**Klebsiella pneumoniae GAF domain-containing protein (yebR)**

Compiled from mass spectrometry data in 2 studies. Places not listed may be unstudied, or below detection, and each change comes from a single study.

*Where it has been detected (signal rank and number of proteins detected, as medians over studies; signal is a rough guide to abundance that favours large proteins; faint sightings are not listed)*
- cultured cells	no. 620 of 1900 (2 studies, 550 to 690)

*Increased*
- PaDBS1R1-resistant Klebsiella pneumoniae grown in LB medium vs PaDBS1R1-sensitive Klebsiella pneumoniae grown in LB medium | resistant vs sensitive strain, both grown with 5.8 µmol/L PaDBS1R1 | 1.6x (n=3)

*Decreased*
- PaDBS1R1-sensitive Klebsiella pneumoniae grown in LB medium | PaDBS1R1 (5.8 µmol/L) vs untreated, in sensitive strain | 1.6x (n=3)